## Sus scrofa PRKD2 (Serine/threonine-protein kinase)

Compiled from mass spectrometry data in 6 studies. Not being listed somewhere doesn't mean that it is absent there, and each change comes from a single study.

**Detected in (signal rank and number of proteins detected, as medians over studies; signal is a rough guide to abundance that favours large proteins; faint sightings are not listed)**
  peripheral blood mononuclear cells; #1300 of 2800 (1 study)
  pancreatic ductal organoids; #3000 of 8300 (1 study)
  liver; #3000 of 5600 (1 study)
  pancreas; #3800 of 6500 (2 studies, 3100 to 4400)
  lung; #4200 of 6100 (1 study)